Title: Anandamide

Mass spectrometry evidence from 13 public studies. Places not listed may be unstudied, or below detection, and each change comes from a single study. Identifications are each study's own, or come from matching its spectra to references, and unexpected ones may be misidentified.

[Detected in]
- left ventricle (Homo sapiens): 2 studies
- cerebral cortex (Mus musculus): 2 studies
- head (Drosophila melanogaster): 1 study
- feces (Homo sapiens): 1 study
- amniotic fluid (Homo sapiens): 1 study
- right atrium (Homo sapiens): 1 study
- right ventricle (Homo sapiens): 1 study
- blood plasma (Mus musculus): 1 study
- microglia (Mus musculus): 1 study
- heart (Mus musculus): 1 study
- liver (Mus musculus): 1 study
- blood serum (Mus musculus): 1 study
- CD4+ T cells (Mus musculus): 1 study
- blood plasma (Rattus norvegicus): 1 study

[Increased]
- serum of 6-week-old female CB-17 SCID mice | high-fat diet vs normal diet | 1.5-fold (n=5)